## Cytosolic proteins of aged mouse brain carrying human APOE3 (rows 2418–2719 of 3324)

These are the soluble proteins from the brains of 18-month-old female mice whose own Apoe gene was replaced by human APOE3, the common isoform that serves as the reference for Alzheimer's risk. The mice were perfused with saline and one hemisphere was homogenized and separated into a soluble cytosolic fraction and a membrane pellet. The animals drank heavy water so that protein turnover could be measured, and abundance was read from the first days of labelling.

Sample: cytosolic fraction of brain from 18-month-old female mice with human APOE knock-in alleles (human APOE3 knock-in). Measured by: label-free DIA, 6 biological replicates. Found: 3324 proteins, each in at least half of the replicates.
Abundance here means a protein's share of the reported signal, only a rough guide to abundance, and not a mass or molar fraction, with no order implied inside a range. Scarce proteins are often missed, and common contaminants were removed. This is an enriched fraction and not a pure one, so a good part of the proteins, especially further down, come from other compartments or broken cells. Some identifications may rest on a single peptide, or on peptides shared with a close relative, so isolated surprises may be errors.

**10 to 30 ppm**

| Gene | Protein | Known location |
| --- | --- | --- |
| Abcd3 | ATP-binding cassette sub-family D member 3 | peroxisome |
| Ablim2 | Actin-binding LIM protein 2 | cytoplasm |
| Acot11 | Acyl-coenzyme A thioesterase 11 | mitochondrion and cytoplasm |
| Adpgk | ADP-dependent glucokinase | secreted |
| Agpat1 | 1-acyl-sn-glycerol-3-phosphate acyltransferase alpha | endoplasmic reticulum |
| Ahi1 | Jouberin | cytoplasm and cytoskeleton |
| Ak2 | Adenylate kinase 2, mitochondrial | mitochondrion |
| Aldh16a1 | Aldehyde dehydrogenase family 16 member A1 |  |
| Aldh18a1 | Delta-1-pyrroline-5-carboxylate synthase | mitochondrion |
| Amer2 | APC membrane recruitment protein 2 | cell membrane |
| Ampd3 | AMP deaminase 3 |  |
| Ankrd13d | Ankyrin repeat domain-containing protein 13D | cell membrane and late endosome |
| Anxa2 | Annexin A2 | secreted and extracellular space |
| Ap3b1 | AP-3 complex subunit beta-1 | cytoplasmic vesicle and clathrin-coated vesicle membrane |
| Apba1 | Amyloid-beta A4 precursor protein-binding family A member 1 | cytoplasm and perinuclear region |
| Aplp1 | Amyloid beta precursor like protein 1 | cell membrane and cytoplasm |
| Apod | Apolipoprotein D | secreted |
| Arfgap2 | ADP-ribosylation factor GTPase-activating protein 2 | cytoplasm and Golgi |
| Arfgef1 | Brefeldin A-inhibited guanine nucleotide-exchange protein 1 | cytoplasm and perinuclear region |
| Arhgap5 | Rho GTPase-activating protein 5 | cytoplasm and cell membrane |
| Arhgef12 | Rho guanine nucleotide exchange factor 12 | cytoplasm and membrane |
| Ate1 | Arginyl-tRNA--protein transferase 1 | nucleus and cytoplasm |
| Atg4b | Cysteine protease ATG4B | cytoplasm and cytosol |
| Atp2a3 | Sarcoplasmic/endoplasmic reticulum calcium ATPase 3 | endoplasmic reticulum and sarcoplasmic reticulum membrane |
| Atxn2 | Ataxin-2 | cytoplasm |
| Babam1 | BRISC and BRCA1-A complex member 1 | cytoplasm and nucleus |
| Bad | Bcl2-associated agonist of cell death | mitochondrion and cytoplasm |
| Bag4 | BAG family molecular chaperone regulator 4 | cytoplasm |
| Bcl2l13 | Bcl-2-like protein 13 | mitochondrion |
| Bdh1 | D-beta-hydroxybutyrate dehydrogenase, mitochondrial | mitochondrion |
| Bhmt | Betaine--homocysteine S-methyltransferase 1 | cytoplasm and cytosol |
| Birc6 | Dual E2 ubiquitin-conjugating enzyme/E3 ubiquitin-protein ligase BIRC6 | Golgi and endosome |
| C3 | Complement C3 | secreted and cell surface |
| Ca14 | Carbonic anhydrase 14 | membrane |
| Cacnb4 | Voltage-dependent L-type calcium channel subunit beta-4 |  |
| Castor2 | Cytosolic arginine sensor for mTORC1 subunit 2 | cytoplasm and cytosol |
| Cbr2 | Carbonyl reductase [NADPH] 2 | mitochondrion |
| Ccdc177 | Coiled-coil domain-containing protein 177 |  |
| Ccdc9 | Coiled-coil domain-containing protein 9 |  |
| Ccdc91 | Coiled-coil domain-containing protein 91 | membrane and Golgi |
| Ccdc92 | Coiled-coil domain-containing protein 92 | cytoplasm and cytoskeleton |
| Ccdc93 | Coiled-coil domain-containing protein 93 | early endosome |
| Ccny | Cyclin-Y | cell membrane |
| Ccz1 | Vacuolar fusion protein CCZ1 homolog | lysosome |
| Cd81 | CD81 antigen | cell membrane and basolateral cell membrane |
| Cdk18 | Cyclin-dependent kinase 18 |  |
| Cdkn1b | Cyclin-dependent kinase inhibitor 1B | nucleus and cytoplasm |
| Cenpv | Centromere protein V | chromosome and centromere |
| Cetn2 | Centrin-2 | cytoplasm and cytoskeleton |
| Chat | Choline O-acetyltransferase |  |
| Chl1 | Neural cell adhesion molecule L1-like protein | cell membrane and secreted |
| Chn2 | Beta-chimaerin | membrane |
| Ciao2b | Cytosolic iron-sulfur assembly component 2B | nucleus and cytoplasm |
| Cirbp | Cold-inducible RNA-binding protein | nucleus and nucleoplasm |
| Ckap4 | Cytoskeleton-associated protein 4 | endoplasmic reticulum and cell membrane |
| Clasp1 | CLIP-associating protein 1 | cytoplasm and cytoskeleton |
| Clic6 | Chloride intracellular channel protein 6 | cytoplasm and cell membrane |
| Clptm1 | Putative lipid scramblase CLPTM1 | membrane |
| Cops7b | COP9 signalosome complex subunit 7b | cytoplasm and nucleus |
| Cpeb3 | Cytoplasmic polyadenylation element-binding protein 3 | cytoplasm and nucleus |
| Cpne5 | Copine-5 | perikaryon and cell projection |
| Cpox | Oxygen-dependent coproporphyrinogen-III oxidase, mitochondrial | mitochondrion |
| Csdc2 | Cold shock domain-containing protein C2 | nucleus and cytoplasm |
| Csnk1a1 | Casein kinase I isoform alpha | cytoplasm and cytoskeleton |
| Cyld | Ubiquitin carboxyl-terminal hydrolase CYLD | cytoplasm and perinuclear region |
| Cyp2d11 | Cytochrome P450 2D11 | endoplasmic reticulum and microsome membrane |
| Cyp46a1 | Cholesterol 24-hydroxylase | endoplasmic reticulum and microsome membrane |
| Dbt | Lipoamide acyltransferase component of branched-chain alpha-keto acid dehydrogenase complex, mitochondrial | mitochondrion |
| Ddx42 | ATP-dependent RNA helicase DDX42 | cytoplasm and nucleus |
| Dennd10 | DENN domain-containing protein 10 | late endosome |
| Dennd4b | DENN domain-containing protein 4B | Golgi |
| Dgke | Diacylglycerol kinase epsilon | membrane and cytoplasm |
| Dhps | Deoxyhypusine synthase |  |
| Dhx9 | ATP-dependent RNA helicase A | nucleus and nucleoplasm |
| Dnajb2 | DnaJ homolog subfamily B member 2 | cytoplasm and nucleus |
| Dock3 | Dedicator of cytokinesis protein 3 | cytoplasm |
| Dock9 | Dedicator of cytokinesis protein 9 | endomembrane system |
| Eefsec | Selenocysteine-specific elongation factor | cytoplasm and nucleus |
| Elac2 | Zinc phosphodiesterase ELAC protein 2 | mitochondrion and nucleus |
| Elmo2 | Engulfment and cell motility protein 2 | cytoplasm and cytosol |
| Elp4 | Elongator complex protein 4 | cytoplasm and nucleus |
| Emc1 | ER membrane protein complex subunit 1 | endoplasmic reticulum |
| Emc2 | ER membrane protein complex subunit 2 | endoplasmic reticulum |
| Emc7 | Endoplasmic reticulum membrane protein complex subunit 7 | endoplasmic reticulum |
| Enah | Protein enabled homolog | cytoplasm and cytoskeleton |
| Eps8l2 | Epidermal growth factor receptor kinase substrate 8-like protein 2 | cytoplasm and cell projection |
| Exoc2 | Exocyst complex component 2 | midbody and midbody ring |
| Exoc6b | Exocyst complex component 6B |  |
| Fabp1 | Fatty acid-binding protein, liver | cytoplasm |
| Faf1 | FAS-associated factor 1 | nucleus |
| Fam107b | Protein FAM107B |  |
| Fam98a | Protein FAM98A |  |
| Fbxl15 | F-box/LRR-repeat protein 15 | cytoplasm |
| Fbxo21 | F-box only protein 21 |  |
| Fmr1 | Fragile X messenger ribonucleoprotein 1 | cytoplasm and cytoplasmic ribonucleoprotein granule |
| Fnbp1 | Formin-binding protein 1 | cytoplasm and cytoskeleton |
| Fxyd6 | FXYD domain-containing ion transport regulator 6 | cell membrane |
| Gabarapl1 | Gamma-aminobutyric acid receptor-associated protein-like 1 | cytoplasmic vesicle and autophagosome |
| Gabra1 | Gamma-aminobutyric acid receptor subunit alpha-1 | postsynaptic cell membrane and cell membrane |
| Gabrb3 | Gamma-aminobutyric acid receptor subunit beta-3 | postsynaptic cell membrane and cell membrane |
| Gcat | 2-amino-3-ketobutyrate coenzyme A ligase, mitochondrial | mitochondrion and nucleus |
| Gid8 | Glucose-induced degradation protein 8 homolog | cytoplasm and nucleus |
| Glb1 | Beta-galactosidase | lysosome |
| Glg1 | Golgi apparatus protein 1 | cell membrane and Golgi |
| Gnai3 | Guanine nucleotide-binding protein G(i) subunit alpha-3 | cytoplasm and cell membrane |
| Gnat2 | Guanine nucleotide-binding protein G(t) subunit alpha-2 | cell projection and cilium |
| Gng2 | Guanine nucleotide-binding protein G(I)/G(S)/G(O) subunit gamma-2 | cell membrane |
| Golga3 | Golgin subfamily A member 3 | cytoplasm and Golgi |
| Gpr37 | Prosaposin receptor GPR37 | cell projection and dendrite |
| Grm2 | Metabotropic glutamate receptor 2 | cell membrane and synapse |
| Gsdme | Gasdermin-E | cell membrane and cytoplasm |
| Gskip | GSK3B-interacting protein | cytoplasm and nucleus |
| Gtf2f1 | General transcription factor IIF subunit 1 | nucleus |
| H1-0 | Histone H1.0 | nucleus and chromosome |
| H2az1 | Histone H2A.Z | nucleus and chromosome |
| Hcn1 | Potassium/sodium hyperpolarization-activated cyclic nucleotide-gated channel 1 | cell membrane |
| Heatr5b | HEAT repeat-containing protein 5B | cytoplasm and perinuclear region |
| Hectd1 | E3 ubiquitin-protein ligase HECTD1 |  |
| Hexa | Beta-hexosaminidase subunit alpha | lysosome |
| Hikeshi | Protein Hikeshi | cytoplasm and cytosol |
| Hmbs | Porphobilinogen deaminase | cytoplasm and cytosol |
| Hmgcs1 | Hydroxymethylglutaryl-CoA synthase, cytoplasmic | cytoplasm |
| Hmgcs2 | Hydroxymethylglutaryl-CoA synthase, mitochondrial | mitochondrion |
| Hnrnpul1 | Heterogeneous nuclear ribonucleoprotein U-like protein 1 | nucleus |
| Hs1bp3 | HCLS1-binding protein 3 |  |
| Hsdl2 | Hydroxysteroid dehydrogenase-like protein 2 | peroxisome and mitochondrion |
| Htatsf1 | 17S U2 SnRNP complex component HTATSF1 | nucleus and chromosome |
| Iah1 | Isoamyl acetate-hydrolyzing esterase 1 homolog |  |
| Ica1 | Islet cell autoantigen 1 | cytoplasm and cytosol |
| Ighg1 | Ig gamma-1 chain C region, membrane-bound form | cell membrane |
| Impdh1 | Inosine-5'-monophosphate dehydrogenase 1 | cytoplasm and nucleus |
| Iqsec3 | IQ motif and SEC7 domain-containing protein 3 | cytoplasm and postsynaptic density |
| Irf2bp1 | Interferon regulatory factor 2-binding protein 1 | nucleus |
| Itgav | Integrin alpha-V | cell membrane and cell junction |
| Itm2b | Integral membrane protein 2B | Golgi and cell membrane |
| Jup | Junction plakoglobin | cell junction and adherens junction |
| Katnb1 | Katanin p80 WD40 repeat-containing subunit B1 | cytoplasm and cytoskeleton |
| Kazn | Kazrin | cell junction and nucleus |
| Kcmf1 | E3 ubiquitin-protein ligase KCMF1 | cytoplasm and late endosome |
| Kcnd2 | A-type voltage-gated potassium channel KCND2 | cell membrane and cell projection |
| Kpna6 | Importin subunit alpha-7 | cytoplasm |
| Ksr1 | Kinase suppressor of Ras 1 | cytoplasm and membrane |
| L1cam | Neural cell adhesion molecule L1 | cell membrane and cell projection |
| Lingo1 | Leucine-rich repeat and immunoglobulin-like domain-containing nogo receptor-interacting protein 1 | cell membrane |
| Lman2 | Vesicular integral-membrane protein VIP36 | Golgi |
| Lpcat4 | Lysophospholipid acyltransferase LPCAT4 | endoplasmic reticulum |
| Lrrc40 | Leucine-rich repeat-containing protein 40 |  |
| Lsm7 | U6 snRNA-associated Sm-like protein LSm7 | nucleus |
| Luzp1 | Leucine zipper protein 1 | cytoplasm and cytoskeleton |
| Lyplal1 | Lysophospholipase-like protein 1 | cytoplasm and cytosol |
| Mag | Myelin-associated glycoprotein | cell membrane and membrane raft |
| Magoh | Protein mago nashi homolog | nucleus and cytoplasm |
| Mast1 | Microtubule-associated serine/threonine-protein kinase 1 | cell membrane and cytoplasm |
| Matk | Megakaryocyte-associated tyrosine-protein kinase | cytoplasm and membrane |
| Mblac2 | Acyl-coenzyme A thioesterase MBLAC2 | endoplasmic reticulum and cell membrane |
| Mcrip1 | Mapk-regulated corepressor-interacting protein 1 | nucleus and cytoplasm |
| Mecp2 | Methyl-CpG-binding protein 2 | nucleus |
| Mef2d | Myocyte-specific enhancer factor 2D | nucleus |
| Memo1 | Protein MEMO1 |  |
| Mesd | LRP chaperone MESD | endoplasmic reticulum |
| Mien1 | Migration and invasion enhancer 1 | cytoplasm and cytosol |
| Mlst8 | Target of rapamycin complex subunit LST8 | lysosome and cytoplasm |
| Mmgt1 | ER membrane protein complex subunit 5 | endoplasmic reticulum and Golgi |
| Mms19 | MMS19 nucleotide excision repair protein homolog | nucleus and cytoplasm |
| Mtarc2 | Mitochondrial amidoxime reducing component 2 | mitochondrion and peroxisome |
| Mtch2 | Mitochondrial carrier homolog 2 | mitochondrion |
| Mtmr9 | Myotubularin-related protein 9 | cytoplasm and cell projection |
| Mtnd5 | NADH-ubiquinone oxidoreductase chain 5 | mitochondrion |
| Mzt2 | Mitotic-spindle organizing protein 2 | cytoplasm and cytoskeleton |
| Nap1l5 | Nucleosome assembly protein 1-like 5 | nucleus |
| Ndel1 | Nuclear distribution protein nudE-like 1 | cytoplasm and cytoskeleton |
| Ndufa10 | NADH dehydrogenase [ubiquinone] 1 alpha subcomplex subunit 10, mitochondrial | mitochondrion |
| Ndufa13 | NADH dehydrogenase [ubiquinone] 1 alpha subcomplex subunit 13 | mitochondrion and nucleus |
| Ndufa6 | NADH dehydrogenase [ubiquinone] 1 alpha subcomplex subunit 6 | mitochondrion |
| Ndufb10 | NADH dehydrogenase [ubiquinone] 1 beta subcomplex subunit 10 | mitochondrion |
| Necap2 | Adaptin ear-binding coat-associated protein 2 | cytoplasmic vesicle and clathrin-coated vesicle membrane |
| Nova1 | RNA-binding protein Nova-1 | nucleus |
| Npl | N-acetylneuraminate lyase | cytoplasm |
| Nt5m | 5'(3')-deoxyribonucleotidase, mitochondrial | mitochondrion |
| Numb | Protein numb homolog | cell membrane and endosome membrane |
| Nup93 | Nuclear pore complex protein Nup93 | nucleus and nuclear pore complex |
| Nxn | Nucleoredoxin | cytoplasm and cytosol |
| Opalin | Opalin | cell membrane |
| Oxsm | 3-oxoacyl-[acyl-carrier-protein] synthase, mitochondrial | mitochondrion |
| P01654 | Ig kappa chain V-III region PC 2880/PC 1229 |  |
| P01756 | Ig heavy chain V region MOPC 104E |  |
| Pabpn1 | Polyadenylate-binding protein 2 | cytoplasm and nucleus |
| Pakap | PALM2-AKAP2 fusion protein | apical cell membrane |
| Pcyt1a | Choline-phosphate cytidylyltransferase A | cytoplasm and cytosol |
| Pdk1 | [Pyruvate dehydrogenase (acetyl-transferring)] kinase isozyme 1, mitochondrial | mitochondrion |
| Pdk2 | [Pyruvate dehydrogenase (acetyl-transferring)] kinase isozyme 2, mitochondrial | mitochondrion |
| Pex19 | Peroxisomal biogenesis factor 19 | cytoplasm and peroxisome |
| Pgm2 | Phosphopentomutase | cytoplasm and cytosol |
| Phaf1 | Phagosome assembly factor 1 | cytoplasm and preautophagosomal structure |
| Phka1 | Phosphorylase b kinase regulatory subunit alpha, skeletal muscle isoform | cell membrane |
| Pir | Pirin | nucleus and cytoplasm |
| Pitrm1 | Presequence protease, mitochondrial | mitochondrion |
| Pkig | cAMP-dependent protein kinase inhibitor gamma |  |
| Plbd2 | Putative phospholipase B-like 2 | lysosome |
| Plch2 | 1-phosphatidylinositol 4,5-bisphosphate phosphodiesterase eta-2 | cytoplasm and cell membrane |
| Plxnb2 | Plexin-B2 | cell membrane |
| Ppp1cc | Serine/threonine-protein phosphatase PP1-gamma catalytic subunit | cytoplasm and nucleus |
| Ppp1r21 | Protein phosphatase 1 regulatory subunit 21 | early endosome |
| Prex1 | Phosphatidylinositol 3,4,5-trisphosphate-dependent Rac exchanger 1 protein | cytoplasm and cytosol |
| Prkag1 | 5'-AMP-activated protein kinase subunit gamma-1 |  |
| Prkca | Protein kinase C alpha type | cytoplasm and cell membrane |
| Prkci | Protein kinase C iota type | cytoplasm and membrane |
| Prrt1 | Proline-rich transmembrane protein 1 | cell membrane and synapse |
| Prrt3 | Proline-rich transmembrane protein 3 | membrane |
| Psip1 | PC4 and SFRS1-interacting protein | nucleus |
| Psmg1 | Proteasome assembly chaperone 1 | cytoplasm and endoplasmic reticulum |
| Pter | N-acetyltaurine hydrolase | cytoplasm and cytosol |
| Ptpn5 | Tyrosine-protein phosphatase non-receptor type 5 | endoplasmic reticulum and cytoplasm |
| Ptprn | Receptor-type tyrosine-protein phosphatase-like N | membrane and cytoplasmic vesicle |
| Ptprn2 | Receptor-type tyrosine-protein phosphatase N2 | cytoplasmic vesicle and secretory vesicle membrane |
| Pym1 | Partner of Y14 and mago | cytoplasm and nucleus |
| Qrsl1 | Glutamyl-tRNA(Gln) amidotransferase subunit A, mitochondrial | mitochondrion |
| Rab39b | Ras-related protein Rab-39B | cell membrane and cytoplasmic vesicle membrane |
| Rab8a | Ras-related protein Rab-8A | cell membrane and Golgi |
| Rac2 | Ras-related C3 botulinum toxin substrate 2 | cytoplasm and membrane |
| Rap1a | Ras-related protein Rap-1A | cell membrane and cell junction |
| Rasgrf1 | Ras-specific guanine nucleotide-releasing factor 1 |  |
| Rasgrf2 | Ras-specific guanine nucleotide-releasing factor 2 | cytoplasm and cell membrane |
| Rbfox1 | RNA binding protein fox-1 homolog 1 | nucleus and cytoplasm |
| Rbm39 | RNA-binding protein 39 | nucleus |
| Rdh11 | Retinol dehydrogenase 11 | endoplasmic reticulum |
| Retreg3 | Reticulophagy regulator 3 | endoplasmic reticulum |
| Rfk | Riboflavin kinase | cytoplasm |
| Rftn2 | Raftlin-2 | cell membrane |
| Rgs10 | Regulator of G-protein signaling 10 | cytoplasm and cytosol |
| Ric8a | Chaperone Ric-8A | cytoplasm and cell cortex |
| Rilpl1 | RILP-like protein 1 | cytoplasm and cytosol |
| Rnf114 | E3 ubiquitin-protein ligase RNF114 | cytoplasm and nucleus |
| Rnf123 | E3 ubiquitin-protein ligase RNF123 | cytoplasm |
| Rpl30 | Large ribosomal subunit protein eL30 | cytoplasm |
| Rpl3l | Large ribosomal subunit protein uL3-like |  |
| Rrbp1 | Ribosome-binding protein 1 | endoplasmic reticulum |
| Sat2 | Thialysine N-epsilon-acetyltransferase | cytoplasm |
| Scfd1 | Sec1 family domain-containing protein 1 | cytoplasm and endoplasmic reticulum |
| Scn2a | Sodium channel protein type 2 subunit alpha | cell membrane |
| Sdr39u1 | Epimerase family protein SDR39U1 |  |
| Sec61b | Protein transport protein Sec61 subunit beta | endoplasmic reticulum |
| Sestd1 | SEC14 domain and spectrin repeat-containing protein 1 |  |
| Sf3b2 | Splicing factor 3B subunit 2 | nucleus |
| Sgpl1 | Sphingosine-1-phosphate lyase 1 | endoplasmic reticulum |
| Slc12a6 | Solute carrier family 12 member 6 | cell membrane and basolateral cell membrane |
| Slc39a10 | Zinc transporter ZIP10 | cell membrane and apical cell membrane |
| Slc4a10 | Sodium-driven chloride bicarbonate exchanger | basolateral cell membrane and apical cell membrane |
| Slc6a9 | Sodium- and chloride-dependent glycine transporter 1 | cell membrane |
| Slc9a1 | Sodium/hydrogen exchanger 1 | cell membrane and basolateral cell membrane |
| Smcr8 | Guanine nucleotide exchange protein SMCR8 | cytoplasm and nucleus |
| Snf8 | Vacuolar-sorting protein SNF8 | cytoplasm and endosome membrane |
| Snrpd2 | Small nuclear ribonucleoprotein Sm D2 | cytoplasm and cytosol |
| Snx16 | Sorting nexin-16 | early endosome membrane and late endosome membrane |
| Snx30 | Sorting nexin-30 | early endosome membrane |
| Sort1 | Sortilin | Golgi and endosome membrane |
| Sos1 | Son of sevenless homolog 1 |  |
| Spcs2 | Signal peptidase complex subunit 2 | endoplasmic reticulum |
| Spryd7 | SPRY domain-containing protein 7 |  |
| Srp14 | Signal recognition particle 14 kDa protein | cytoplasm |
| Srrt | Serrate RNA effector molecule homolog | nucleus and nucleoplasm |
| Ssr4 | Translocon-associated protein subunit delta | endoplasmic reticulum |
| Strada | STE20-related kinase adapter protein alpha | nucleus and cytoplasm |
| Stxbp5l | Syntaxin-binding protein 5-like | cytoplasm and cell membrane |
| Supt5h | Transcription elongation factor SPT5 | nucleus |
| Syap1 | Synapse-associated protein 1 | cytoplasm and perinuclear region |
| Tbce | Tubulin-specific chaperone E | cytoplasm and cytoskeleton |
| Tdrp | Testis development-related protein | nucleus and cytoplasm |
| Tial1 | Nucleolysin TIAR | nucleus and cytoplasm |
| Timm13 | Mitochondrial import inner membrane translocase subunit Tim13 | mitochondrion |
| Timm44 | Mitochondrial import inner membrane translocase subunit TIM44 | mitochondrion |
| Tmco1 | Calcium load-activated calcium channel | endoplasmic reticulum and Golgi |
| Tp53bp1 | TP53-binding protein 1 | nucleus and chromosome |
| Tph2 | Tryptophan 5-hydroxylase 2 |  |
| Tpmt | Thiopurine S-methyltransferase | cytoplasm |
| Trappc2l | Trafficking protein particle complex subunit 2-like protein | cytoplasm and perinuclear region |
| Trappc5 | Trafficking protein particle complex subunit 5 | Golgi and endoplasmic reticulum |
| Trim46 | Tripartite motif-containing protein 46 | cell projection and axon |
| Trir | Telomerase RNA component interacting RNase |  |
| Trp53i11 | Tumor protein p53-inducible protein 11 | membrane |
| Trpv2 | Transient receptor potential cation channel subfamily V member 2 | cell membrane and cytoplasm |
| Tsc22d1 | TSC22 domain family protein 1 | cytoplasm and nucleus |
| Tspan2 | Tetraspanin-2 | membrane |
| Ttc3 | E3 ubiquitin-protein ligase TTC3 | nucleus and cytoplasm |
| Ttc9b | Tetratricopeptide repeat protein 9B |  |
| Txn2 | Thioredoxin, mitochondrial | mitochondrion |
| Txndc9 | Thioredoxin domain-containing protein 9 | cytoplasm and nucleus |
| Ube2f | NEDD8-conjugating enzyme UBE2F |  |
| Ube2r2 | Ubiquitin-conjugating enzyme E2 R2 |  |
| Uck1 | Uridine-cytidine kinase 1 |  |
| Unc45a | Protein unc-45 homolog A | cytoplasm and perinuclear region |
| Uqcrq | Cytochrome b-c1 complex subunit 8 | mitochondrion |
| Vamp4 | Vesicle-associated membrane protein 4 | Golgi |
| Vim | Vimentin | cytoplasm and cytoskeleton |
| Vipas39 | Spermatogenesis-defective protein 39 homolog | cytoplasm and cytoplasmic vesicle |
| Vti1b | Vesicle transport through interaction with t-SNAREs homolog 1B | early endosome membrane and late endosome membrane |
| Vwf | von Willebrand factor | secreted and extracellular space |
| Washc2 | WASH complex subunit 2 | early endosome membrane and cell membrane |
| Xpot | Exportin-T | nucleus and cytoplasm |
| Yrdc | Threonylcarbamoyl-AMP synthase | cytoplasm and mitochondrion |
| Zc3h15 | Zinc finger CCCH domain-containing protein 15 | cytoplasm and nucleus |
| Zdhhc5 | Palmitoyltransferase ZDHHC5 | cell membrane |